# Chlorocebus sabaeus NCAPD3 (Condensin-2 complex subunit D3) [A0A0D9S4X0]

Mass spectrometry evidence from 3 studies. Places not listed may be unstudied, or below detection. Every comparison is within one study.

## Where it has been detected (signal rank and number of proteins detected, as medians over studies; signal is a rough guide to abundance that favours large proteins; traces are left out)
* Vero E6 cells  rank 1500 of 5100 (2 studies, 1200 to 1900)
* Vero E6 cells (Chlorocebus sabaeus with Severe acute respiratory syndrome coronavirus 2)  rank 1700 of 5200 (2 studies, 1500 to 1800)
* COS-7 cells  rank 3600 of 7900 (1 study)